O-acetylserine dependent cystathionine beta-synthase (mccA), Bacillus subtilis

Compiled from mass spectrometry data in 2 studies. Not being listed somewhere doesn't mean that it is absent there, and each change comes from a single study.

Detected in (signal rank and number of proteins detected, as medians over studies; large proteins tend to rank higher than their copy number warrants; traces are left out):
* pellicle biofilm [no. 790 of 2500 (1 study)]

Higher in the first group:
* 30 min at 54 °C vs before heat shock, ymcA deletion, in Bacillus subtilis cultures grown in LB medium at 37 °C: 6.3-fold (n=3)
* 60 min at 54 °C vs before heat shock, ymcA deletion, in Bacillus subtilis cultures grown in LB medium at 37 °C: 4.3-fold (n=3)
* 20 h vs 8 h of biofilm growth, in pellicle biofilm of Bacillus subtilis NCIB 3610: 2.1-fold (n=3)